S-adenosylmethionine synthase (metK) in Streptomyces coelicolor

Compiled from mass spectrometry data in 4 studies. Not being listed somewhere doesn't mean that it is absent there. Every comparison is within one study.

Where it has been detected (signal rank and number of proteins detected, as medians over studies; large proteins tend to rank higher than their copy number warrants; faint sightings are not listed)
* cultured cells — rank 180 of 1900 (4 studies, 72 to 300)

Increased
* Streptomyces coelicolor colonies grown on SFM agar; strain 2H1A vs wild type: 1.6-fold (n=3)
* Streptomyces coelicolor colonies grown on SFM agar; strain 2H1I vs wild type: 2.4-fold (n=3)
* Streptomyces coelicolor colonies grown on SFM agar; strain 8H1B vs wild type: 2.1-fold (n=3)
* Streptomyces coelicolor colonies grown on SFM agar; strain 9H1A vs wild type: 2.3-fold (n=3)
* Streptomyces coelicolor colonies grown on SFM agar; strain 9H1B vs wild type: 2-fold (n=3)